# Cecal anionic metabolites in mice housed at 36 °C versus 22 °C

Mice were kept for 7 days at 36 °C, raising their body temperature above 38 °C, or at 22 °C, and cecal contents were analysed by capillary electrophoresis–mass spectrometry in negative ion mode. Heat exposure in this work was linked to increased gut microbiota-dependent bile acid production and protection against influenza virus.

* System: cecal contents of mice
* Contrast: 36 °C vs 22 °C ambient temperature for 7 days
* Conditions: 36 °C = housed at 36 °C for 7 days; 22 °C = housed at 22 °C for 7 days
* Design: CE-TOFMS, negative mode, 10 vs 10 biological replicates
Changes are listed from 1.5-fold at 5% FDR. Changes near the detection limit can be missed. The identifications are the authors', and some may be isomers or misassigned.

Of 90 compounds compared, 6 were higher and 12 lower in “36 °C” than in “22 °C”.

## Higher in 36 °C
* 4-Hydroxyphenylacetic acid: 2.2-fold, 8/9 agree
* Isethionic acid: 2-fold, 10/10 agree
* S-Sulfocysteine: 1.9-fold, 10/10 agree
* Succinic acid: 1.6-fold, 10/10 agree
* Isovaleric acid: 1.6-fold, 8/10 agree
* N-Acetylaspartic acid: 1.5-fold, 10/10 agree

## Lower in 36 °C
* Isobutyryl-CoA: 2.3-fold, 9/10 agree
* 3-Phenylpropionic acid: 2.2-fold, 10/10 agree
* UDP-glucose: 2-fold, 10/10 agree
* Acetyl-CoA: 1.9-fold, 9/10 agree
* Glucose 6-phosphate: 1.9-fold, 9/10 agree
* ADP: 1.7-fold, 9/10 agree
* Sedoheptulose 7-phosphate: 1.7-fold, 8/9 agree
* Butyric acid: 1.7-fold, 9/10 agree
* NAD+: 1.7-fold, 10/10 agree
* UDP-N-acetylglucosamine: 1.6-fold, 10/10 agree
* FAD: 1.5-fold, 9/9 agree
* Valeric acid: 1.5-fold, 10/10 agree

Butyrate and valerate, bacterial fermentation products, are lower in heat-exposed mice, as are cellular energy and sugar-nucleotide intermediates such as acetyl-CoA, NAD+, UDP-glucose and glucose 6-phosphate. Isovaleric acid, a product of bacterial leucine fermentation, and succinate rise. Mice eat less in the heat, so reduced substrate supply may underlie part of these differences.